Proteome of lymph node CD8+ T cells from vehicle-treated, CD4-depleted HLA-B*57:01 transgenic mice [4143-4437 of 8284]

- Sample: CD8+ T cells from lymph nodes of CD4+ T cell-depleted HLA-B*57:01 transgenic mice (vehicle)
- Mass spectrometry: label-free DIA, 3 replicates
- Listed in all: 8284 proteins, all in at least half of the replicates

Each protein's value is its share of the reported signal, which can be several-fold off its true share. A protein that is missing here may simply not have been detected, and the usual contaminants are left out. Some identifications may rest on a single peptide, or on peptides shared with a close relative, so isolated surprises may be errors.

4143. Stxbp5 Syntaxin-binding protein 5: 11 ppm
4144. Scpep1 Retinoid-inducible serine carboxypeptidase: 11 ppm
4145. Akna Microtubule organization protein AKNA: 11 ppm
4146. Asf1b Histone chaperone ASF1B: 11 ppm
4147. Ascc3 Activating signal cointegrator 1 complex subunit 3: 11 ppm
4148. Rabl6 Rab-like protein 6: 11 ppm
4149. Cdk17 Cyclin-dependent kinase 17: 11 ppm
4150. Rbfa Putative ribosome-binding factor A, mitochondrial: 11 ppm
4151. Mospd2 Motile sperm domain-containing protein 2: 11 ppm
4152. Rictor Rapamycin-insensitive companion of mTOR: 11 ppm
4153. Actr5 Actin-related protein 5: 11 ppm
4154. Gfm2 Ribosome-releasing factor 2, mitochondrial: 11 ppm
4155. Ankrd17 Ankyrin repeat domain-containing protein 17: 11 ppm
4156. Ints15 Integrator complex subunit 15: 11 ppm
4157. Dnajc24 DnaJ homolog subfamily C member 24: 11 ppm
4158. Xpo4 Exportin-4: 11 ppm
4159. Ltv1 Protein LTV1 homolog: 11 ppm
4160. Tiam1 Rho guanine nucleotide exchange factor TIAM1: 11 ppm
4161. Cbx4 E3 SUMO-protein ligase CBX4: 11 ppm
4162. Baz2a Bromodomain adjacent to zinc finger domain protein 2A: 11 ppm
4163. Iigp1 Interferon-inducible GTPase 1: 11 ppm
4164. Paxx Protein PAXX: 11 ppm
4165. Lyz2 Lysozyme C-2: 11 ppm
4166. Asap1 Arf-GAP with SH3 domain, ANK repeat and PH domain-containing protein 1: 11 ppm
4167. Rad54l2 Helicase ARIP4: 11 ppm
4168. Cdk4 Cyclin-dependent kinase 4: 11 ppm
4169. Eef2k Eukaryotic elongation factor 2 kinase: 11 ppm
4170. Mvb12a Multivesicular body subunit 12A: 11 ppm
4171. P06330 Ig heavy chain V region AC38 205.12: 11 ppm
4172. Dop1b Protein DOP1B: 11 ppm
4173. Arl14ep ARL14 effector protein: 11 ppm
4174. Plcb3 1-phosphatidylinositol 4,5-bisphosphate phosphodiesterase beta-3: 11 ppm
4175. Map3k7 Mitogen-activated protein kinase kinase kinase 7: 11 ppm
4176. Trappc13 Trafficking protein particle complex subunit 13: 11 ppm
4177. Exosc4 Exosome complex component RRP41: 11 ppm
4178. Arid2 AT-rich interactive domain-containing protein 2: 11 ppm
4179. Trim65 E3 ubiquitin-protein ligase TRIM65: 11 ppm
4180. Pctp Phosphatidylcholine transfer protein: 11 ppm
4181. Cnn3 Calponin-3: 11 ppm
4182. Zw10 Centromere/kinetochore protein zw10 homolog: 11 ppm
4183. Sharpin Sharpin: 11 ppm
4184. Gle1 mRNA export factor GLE1: 11 ppm
4185. Znf280c Zinc finger protein 280C: 11 ppm
4186. Commd5 COMM domain-containing protein 5: 11 ppm
4187. Atxn1 Ataxin-1: 11 ppm
4188. Rdh12 Retinol dehydrogenase 12: 11 ppm
4189. Osbpl11 Oxysterol-binding protein-related protein 11: 11 ppm
4190. Prex2 Phosphatidylinositol 3,4,5-trisphosphate-dependent Rac exchanger 2 protein: 11 ppm
4191. Setd6 N-lysine methyltransferase SETD6: 11 ppm
4192. Jak3 Tyrosine-protein kinase JAK3: 11 ppm
4193. Prxl2a Peroxiredoxin-like 2A: 11 ppm
4194. Cnst Consortin: 11 ppm
4195. Casp7 Caspase-7: 11 ppm
4196. Foxk2 Forkhead box protein K2: 11 ppm
4197. Parp10 Protein mono-ADP-ribosyltransferase PARP10: 11 ppm
4198. Sorl1 Sortilin-related receptor: 11 ppm
4199. Marcksl1 MARCKS-related protein: 11 ppm
4200. Msto1 Protein misato homolog 1: 11 ppm
4201. Fsaf1 40S small subunit processome assembly factor 1: 11 ppm
4202. Dhx57 Putative ATP-dependent RNA helicase DHX57: 11 ppm
4203. Eif4ebp1 Eukaryotic translation initiation factor 4E-binding protein 1: 11 ppm
4204. Rdh11 Retinol dehydrogenase 11: 11 ppm
4205. Cox7a2l Cytochrome c oxidase subunit 7A2-like, mitochondrial: 11 ppm
4206. Dxo Decapping and exoribonuclease protein: 11 ppm
4207. Prl7c1 Prolactin-7C1: 11 ppm
4208. Cep41 Centrosomal protein of 41 kDa: 11 ppm
4209. Gemin2 Gem-associated protein 2: 11 ppm
4210. Miip Migration and invasion-inhibitory protein: 11 ppm
4211. Rabgap1 Rab GTPase-activating protein 1: 11 ppm
4212. Spast Spastin: 11 ppm
4213. Anapc1 Anaphase-promoting complex subunit 1: 11 ppm
4214. Arhgap18 Rho GTPase-activating protein 18: 11 ppm
4215. Heatr6 HEAT repeat-containing protein 6: 11 ppm
4216. Anapc5 Anaphase-promoting complex subunit 5: 11 ppm
4217. Abcd3 ATP-binding cassette sub-family D member 3: 11 ppm
4218. Tulp3 Tubby-related protein 3: 11 ppm
4219. Traf5 TNF receptor-associated factor 5: 11 ppm
4220. Nin Ninein: 11 ppm
4221. Filip1l Filamin A-interacting protein 1-like: 11 ppm
4222. Ttn Titin: 11 ppm
4223. Spty2d1 Protein SPT2 homolog: 11 ppm
4224. Rab3gap2 Rab3 GTPase-activating protein non-catalytic subunit: 11 ppm
4225. Yrdc Threonylcarbamoyl-AMP synthase: 11 ppm
4226. Ergic1 Endoplasmic reticulum-Golgi intermediate compartment protein 1: 11 ppm
4227. Q9CWU4 UPF0690 protein C1orf52 homolog: 11 ppm
4228. Tgfbrap1 Transforming growth factor-beta receptor-associated protein 1: 11 ppm
4229. Mfap1a/Mfap1b Microfibrillar-associated protein 1A: 11 ppm
4230. Sgsm3 Small G protein signaling modulator 3: 11 ppm
4231. Nr2c2ap Nuclear receptor 2C2-associated protein: 11 ppm
4232. Dnmt3a DNA (cytosine-5)-methyltransferase 3A: 11 ppm
4233. Tom1 Target of Myb1 membrane trafficking protein: 11 ppm
4234. Nkap NF-kappa-B-activating protein: 11 ppm
4235. Actr6 Actin-related protein 6: 11 ppm
4236. Inf2 Inverted formin-2: 11 ppm
4237. Klc4 Kinesin light chain 4: 11 ppm
4238. Mrpl48 Large ribosomal subunit protein mL48: 11 ppm
4239. Atpaf2 ATP synthase mitochondrial F1 complex assembly factor 2: 11 ppm
4240. Myo1c Unconventional myosin-Ic: 11 ppm
4241. Abcb1a ATP-dependent translocase ABCB1: 11 ppm
4242. Aldh7a1 Alpha-aminoadipic semialdehyde dehydrogenase: 11 ppm
4243. Lin7c Protein lin-7 homolog C: 11 ppm
4244. Rnpc3 RNA-binding region-containing protein 3: 11 ppm
4245. Hspbap1 HSPB1-associated protein 1: 11 ppm
4246. Bltp3b Bridge-like lipid transfer protein family member 3B: 11 ppm
4247. Cdyl2 Chromodomain Y-like protein 2: 11 ppm
4248. Sidt1 SID1 transmembrane family member 1: 11 ppm
4249. Cfl2 Cofilin-2: 10 ppm
4250. Bnip2 BCL2/adenovirus E1B 19 kDa protein-interacting protein 2: 10 ppm
4251. Kmt2d Histone-lysine N-methyltransferase 2D: 10 ppm
4252. Rpl29 Large ribosomal subunit protein eL29: 10 ppm
4253. Rpl36a Large ribosomal subunit protein eL42: 10 ppm
4254. Trim11 E3 ubiquitin-protein ligase TRIM11: 10 ppm
4255. Gale UDP-glucose 4-epimerase: 10 ppm
4256. Atp6v1h V-type proton ATPase subunit H: 10 ppm
4257. Kdm1b Lysine-specific histone demethylase 1B: 10 ppm
4258. Polr1d DNA-directed RNA polymerases I and III subunit RPAC2: 10 ppm
4259. Tbpl1 TATA box-binding protein-like 1: 10 ppm
4260. Shprh E3 ubiquitin-protein ligase SHPRH: 10 ppm
4261. Eef1akmt2 EEF1A lysine methyltransferase 2: 10 ppm
4262. Twnk Twinkle mtDNA helicase: 10 ppm
4263. Cbr2 Carbonyl reductase [NADPH] 2: 10 ppm
4264. Mtmr6 Phosphatidylinositol-3,5-bisphosphate 3-phosphatase MTMR6: 10 ppm
4265. Cep152 Centrosomal protein of 152 kDa: 10 ppm
4266. Mtmr2 Phosphatidylinositol-3,5-bisphosphate 3-phosphatase MTMR2: 10 ppm
4267. Hccs Holocytochrome c-type synthase: 10 ppm
4268. Aldh1l1 Cytosolic 10-formyltetrahydrofolate dehydrogenase: 10 ppm
4269. Rbm12b2 RNA-binding protein 12B-B: 10 ppm
4270. Afg3l1 Mitochondrial inner membrane m-AAA protease component AFG3L1: 10 ppm
4271. Xxylt1 Xyloside xylosyltransferase 1: 10 ppm
4272. Cradd Death domain-containing protein CRADD: 10 ppm
4273. Adcy7 Adenylate cyclase type 7: 10 ppm
4274. Stx16 Syntaxin-16: 10 ppm
4275. Ice1 Little elongation complex subunit 1: 10 ppm
4276. Gigyf2 GRB10-interacting GYF protein 2: 10 ppm
4277. Dusp11 RNA/RNP complex-1-interacting phosphatase: 10 ppm
4278. Pon2 Serum paraoxonase/arylesterase 2: 10 ppm
4279. H6pd GDH/6PGL endoplasmic bifunctional protein: 10 ppm
4280. Sin3b Paired amphipathic helix protein Sin3b: 10 ppm
4281. Gba2 Non-lysosomal glucosylceramidase: 10 ppm
4282. Mcm9 DNA helicase MCM9: 10 ppm
4283. Smad2 Mothers against decapentaplegic homolog 2: 10 ppm
4284. Elp4 Elongator complex protein 4: 10 ppm
4285. Gde1 Glycerophosphodiester phosphodiesterase 1: 10 ppm
4286. Coro2a Coronin-2A: 10 ppm
4287. Gna11 Guanine nucleotide-binding protein subunit alpha-11: 10 ppm
4288. Med28 Mediator of RNA polymerase II transcription subunit 28: 10 ppm
4289. Ncdn Neurochondrin: 10 ppm
4290. Spg21 Maspardin: 10 ppm
4291. Pkn2 Serine/threonine-protein kinase N2: 10 ppm
4292. Sel1l Protein sel-1 homolog 1: 10 ppm
4293. Golga5 Golgin subfamily A member 5: 10 ppm
4294. Ankrd28 Serine/threonine-protein phosphatase 6 regulatory ankyrin repeat subunit A: 10 ppm
4295. Ccdc71 Coiled-coil domain-containing protein 71: 10 ppm
4296. Wdr6 tRNA (34-2'-O)-methyltransferase regulator WDR6: 10 ppm
4297. Rufy1 RUN and FYVE domain-containing protein 1: 10 ppm
4298. Narf Nuclear prelamin A recognition factor: 10 ppm
4299. Polr2d DNA-directed RNA polymerase II subunit RPB4: 10 ppm
4300. Xpnpep1 Xaa-Pro aminopeptidase 1: 10 ppm
4301. Fbxw11 F-box/WD repeat-containing protein 11: 10 ppm
4302. Pex19 Peroxisomal biogenesis factor 19: 10 ppm
4303. Ids Iduronate 2-sulfatase: 10 ppm
4304. Cep350 Centrosome-associated protein 350: 10 ppm
4305. Ttc27 Tetratricopeptide repeat protein 27: 10 ppm
4306. Lxn Latexin: 10 ppm
4307. Swi5 DNA repair protein SWI5 homolog: 10 ppm
4308. Trmt61a tRNA (adenine(58)-N(1))-methyltransferase catalytic subunit TRMT61A: 10 ppm
4309. Trim27 Zinc finger protein RFP: 10 ppm
4310. Poc5 Centrosomal protein POC5: 10 ppm
4311. Nfkbie NF-kappa-B inhibitor epsilon: 10 ppm
4312. Mapkapk3 MAP kinase-activated protein kinase 3: 10 ppm
4313. Cep97 Centrosomal protein of 97 kDa: 10 ppm
4314. Nelfe Negative elongation factor E: 10 ppm
4315. Il6ra Interleukin-6 receptor subunit alpha: 10 ppm
4316. Bmp2k BMP-2-inducible protein kinase: 10 ppm
4317. Brd7 Bromodomain-containing protein 7: 10 ppm
4318. Tbce Tubulin-specific chaperone E: 10 ppm
4319. Ampd3 AMP deaminase 3: 10 ppm
4320. Abcc1 Multidrug resistance-associated protein 1: 10 ppm
4321. Orc5 Origin recognition complex subunit 5: 10 ppm
4322. Cmss1 Protein CMSS1: 10 ppm
4323. Nadk2 NAD kinase 2, mitochondrial: 10 ppm
4324. Adat1 tRNA-specific adenosine deaminase 1: 10 ppm
4325. Dctn6 Dynactin subunit 6: 10 ppm
4326. Pik3cg Phosphatidylinositol 4,5-bisphosphate 3-kinase catalytic subunit gamma isoform: 10 ppm
4327. Slc12a6 Solute carrier family 12 member 6: 10 ppm
4328. Foxred1 FAD-dependent oxidoreductase domain-containing protein 1: 10 ppm
4329. Fbxo6 F-box only protein 6: 10 ppm
4330. Cstf2t Cleavage stimulation factor subunit 2 tau variant: 10 ppm
4331. Nedd9 Enhancer of filamentation 1: 10 ppm
4332. Bpgm Bisphosphoglycerate mutase: 10 ppm
4333. Commd1 COMM domain-containing protein 1: 10 ppm
4334. Ipo8 Importin-8: 10 ppm
4335. Ccs Copper chaperone for superoxide dismutase: 10 ppm
4336. Rps6kb1 Ribosomal protein S6 kinase beta-1: 10 ppm
4337. Prune1 Exopolyphosphatase PRUNE1: 10 ppm
4338. Mtmr12 Myotubularin-related protein 12: 10 ppm
4339. Accs 1-aminocyclopropane-1-carboxylate synthase-like protein 1: 10 ppm
4340. Anxa1 Annexin A1: 10 ppm
4341. Bscl2 Seipin: 10 ppm
4342. Cdc45 Cell division control protein 45 homolog: 10 ppm
4343. Kansl3 KAT8 regulatory NSL complex subunit 3: 10 ppm
4344. Slc5a3 Sodium/myo-inositol cotransporter: 10 ppm
4345. Tbck TBC domain-containing protein kinase-like protein: 10 ppm
4346. Pex39 Peroxisomal biogenesis factor 39: 9.9 ppm
4347. Fam193a Protein FAM193A: 9.9 ppm
4348. Tcf20 Transcription factor 20: 9.9 ppm
4349. Ddx28 Probable ATP-dependent RNA helicase DDX28: 9.9 ppm
4350. Efr3a Protein EFR3 homolog A: 9.9 ppm
4351. Eif2ak4 eIF-2-alpha kinase GCN2: 9.9 ppm
4352. Arid4b AT-rich interactive domain-containing protein 4B: 9.9 ppm
4353. Unk RING finger protein unkempt homolog: 9.9 ppm
4354. Slc25a51 Mitochondrial nicotinamide adenine dinucleotide transporter SLC25A51: 9.9 ppm
4355. Gns N-acetylglucosamine-6-sulfatase: 9.9 ppm
4356. Atp6ap1 V-type proton ATPase subunit S1: 9.9 ppm
4357. Itpr1 Inositol 1,4,5-trisphosphate-gated calcium channel ITPR1: 9.9 ppm
4358. Golga3 Golgin subfamily A member 3: 9.9 ppm
4359. Dph1 2-(3-amino-3-carboxypropyl)histidine synthase subunit 1: 9.9 ppm
4360. Chchd4 Mitochondrial intermembrane space import and assembly protein 40: 9.9 ppm
4361. Anxa4 Annexin A4: 9.9 ppm
4362. Gatb Glutamyl-tRNA(Gln) amidotransferase subunit B, mitochondrial: 9.9 ppm
4363. Pofut1 GDP-fucose protein O-fucosyltransferase 1: 9.9 ppm
4364. Epb41l2 Band 4.1-like protein 2: 9.9 ppm
4365. Mff Mitochondrial fission factor: 9.8 ppm
4366. Mmgt1 ER membrane protein complex subunit 5: 9.8 ppm
4367. Xaf1 XIAP-associated factor 1: 9.8 ppm
4368. Rpap1 RNA polymerase II-associated protein 1: 9.8 ppm
4369. Mbd1 Methyl-CpG-binding domain protein 1: 9.8 ppm
4370. Smg9 Nonsense-mediated mRNA decay factor SMG9: 9.8 ppm
4371. Daxx Death domain-associated protein 6: 9.8 ppm
4372. Endov Endonuclease V: 9.8 ppm
4373. Amer1 APC membrane recruitment protein 1: 9.8 ppm
4374. Gipc1 PDZ domain-containing protein GIPC1: 9.8 ppm
4375. Bmf Bcl-2-modifying factor: 9.8 ppm
4376. Glmn Glomulin: 9.8 ppm
4377. Dcaf7 DDB1- and CUL4-associated factor 7: 9.8 ppm
4378. Reep4 Receptor expression-enhancing protein 4: 9.8 ppm
4379. Chd5 Chromodomain-helicase-DNA-binding protein 5: 9.8 ppm
4380. Myof Myoferlin: 9.8 ppm
4381. Dhcr24 Delta(24)-sterol reductase: 9.8 ppm
4382. Chmp7 Charged multivesicular body protein 7: 9.8 ppm
4383. Nup42 Nucleoporin NUP42: 9.8 ppm
4384. Clcc1 Chloride channel CLIC-like protein 1: 9.8 ppm
4385. S100pbp S100P-binding protein: 9.8 ppm
4386. Marf1 Meiosis regulator and mRNA stability factor 1: 9.7 ppm
4387. Cd27 CD27 antigen: 9.7 ppm
4388. Hcfc2 Host cell factor 2: 9.7 ppm
4389. Lnpk Endoplasmic reticulum junction formation protein lunapark: 9.7 ppm
4390. Msl1 Male-specific lethal 1 homolog: 9.7 ppm
4391. Smarcal1 SWI/SNF-related matrix-associated actin-dependent regulator of chromatin subfamily A-like protein 1: 9.7 ppm
4392. Panx1 Pannexin-1: 9.7 ppm
4393. Cmc1 COX assembly mitochondrial protein homolog: 9.7 ppm
4394. Sdhaf2 Succinate dehydrogenase assembly factor 2, mitochondrial: 9.7 ppm
4395. Tk1 Thymidine kinase, cytosolic: 9.7 ppm
4396. Sirt5 NAD-dependent protein deacylase sirtuin-5, mitochondrial: 9.7 ppm
4397. Taf8 Transcription initiation factor TFIID subunit 8: 9.7 ppm
4398. Med6 Mediator of RNA polymerase II transcription subunit 6: 9.7 ppm
4399. Rab33b Ras-related protein Rab-33B: 9.7 ppm
4400. Ccsap Centriole, cilia and spindle-associated protein: 9.7 ppm
4401. Cep95 Centrosomal protein of 95 kDa: 9.7 ppm
4402. Kansl1 KAT8 regulatory NSL complex subunit 1: 9.7 ppm
4403. Atad1 Outer mitochondrial transmembrane helix translocase: 9.7 ppm
4404. Prkx cAMP-dependent protein kinase catalytic subunit PRKX: 9.7 ppm
4405. Mdm1 Nuclear protein MDM1: 9.7 ppm
4406. Wdr91 WD repeat-containing protein 91: 9.7 ppm
4407. Zfyve19 Abscission/NoCut checkpoint regulator: 9.7 ppm
4408. Wdr73 Integrator complex assembly factor WDR73: 9.7 ppm
4409. Psph Phosphoserine phosphatase: 9.7 ppm
4410. Slc25a32 Solute carrier family 25 member 32: 9.6 ppm
4411. Creld2 Protein disulfide isomerase Creld2: 9.6 ppm
4412. Rinl Ras and Rab interactor-like protein: 9.6 ppm
4413. Uvrag UV radiation resistance-associated protein: 9.6 ppm
4414. Atxn3 Ataxin-3: 9.6 ppm
4415. Isoc2b Isochorismatase domain-containing protein 2B: 9.6 ppm
4416. Usp19 Ubiquitin carboxyl-terminal hydrolase 19: 9.6 ppm
4417. Cdk7 Cyclin-dependent kinase 7: 9.6 ppm
4418. Bcl9l B-cell CLL/lymphoma 9-like protein: 9.6 ppm
4419. Speg Striated muscle-specific serine/threonine-protein kinase: 9.6 ppm
4420. Gpr171 G-protein coupled receptor 171: 9.6 ppm
4421. Ldlrap1 Low density lipoprotein receptor adapter protein 1: 9.6 ppm
4422. Tmem65 Transmembrane protein 65: 9.6 ppm
4423. Crebbp Histone lysine acetyltransferase CREBBP: 9.6 ppm
4424. Slc4a2 Anion exchange protein 2: 9.6 ppm
4425. Kmt2a Histone-lysine N-methyltransferase 2A: 9.6 ppm
4426. Med16 Mediator of RNA polymerase II transcription subunit 16: 9.6 ppm
4427. Eeig1 Early estrogen-induced gene 1 protein: 9.5 ppm
4428. C1galt1 Glycoprotein-N-acetylgalactosamine 3-beta-galactosyltransferase 1: 9.5 ppm
4429. Borcs6 BLOC-1-related complex subunit 6: 9.5 ppm
4430. Fam118b Protein FAM118B: 9.5 ppm
4431. Dcaf11 DDB1- and CUL4-associated factor 11: 9.5 ppm
4432. Mars2 Methionine--tRNA ligase, mitochondrial: 9.5 ppm
4433. Klhl11 Kelch-like protein 11: 9.5 ppm
4434. Polr3b DNA-directed RNA polymerase III subunit RPC2: 9.5 ppm
4435. Ncf1 Neutrophil cytosol factor 1: 9.5 ppm
4436. Ppm1m Protein phosphatase 1M: 9.5 ppm
4437. Setd7 Histone-lysine N-methyltransferase SETD7: 9.5 ppm